ptsG (PTS system glucose-specific EIICBA component) in Staphylococcus aureus

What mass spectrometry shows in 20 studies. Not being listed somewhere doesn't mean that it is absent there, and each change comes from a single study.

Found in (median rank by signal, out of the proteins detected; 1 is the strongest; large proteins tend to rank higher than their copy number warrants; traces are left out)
cultured cells; rank 300 of 1400 (18 studies, middle half 210 to 380)

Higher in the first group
ciprofloxacin-resistant Staphylococcus aureus (strain NCTC 8325 background); A549 cell infection environment vs TSB medium: 2.1-fold (n=3)
ciprofloxacin-sensitive Staphylococcus aureus (strain NCTC 8325 background); A549 cell infection environment vs TSB medium: 1.8-fold (n=3)
Staphylococcus aureus USA300 JE2 strains grown in Mueller-Hinton broth; monensin-resistant mutant 1 vs susceptible parent strain: 1.4-fold (n=2)
Staphylococcus aureus USA300 JE2 strains grown in Mueller-Hinton broth; monensin-resistant mutant 2 vs susceptible parent strain: 2.3-fold (n=2)
Staphylococcus aureus USA300 JE2 strains grown in Mueller-Hinton broth; monensin-resistant mutant 3 vs susceptible parent strain: 1.9-fold (n=2)
Staphylococcus aureus USA300 JE2 strains grown in Mueller-Hinton broth; monensin-resistant mutant 4 vs susceptible parent strain: 2.3-fold (n=2)
Staphylococcus aureus JE2 (MRSA) cultures grown on agar; growth on bovine serum vs growth on BHI: 1.8-fold (n=5)

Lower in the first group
S. aureus Newman cultured in TSB; crizotinib (0.5x MIC, 2 h) vs untreated: 2.6-fold (n=3)
Staphylococcus aureus NCTC 8325 cultures in stationary growth phase; 3.13 µM I16 vs DMSO, stationary phase: 1.6-fold (n=3)
Staphylococcus aureus USA300 LAC wild-type cells grown in TSB; 500 µM 2,2-dipyridyl (6 h) vs untreated: 1.5-fold (n=3)
Staphylococcus aureus USA300 JE2 cultures in BHI broth; cefazolin (16 µg/mL) vs untreated: 1.8-fold (n=3)
Staphylococcus aureus JE2 (MRSA) cultures grown on agar; growth in milk vs growth on bovine serum: 1.8-fold (n=5)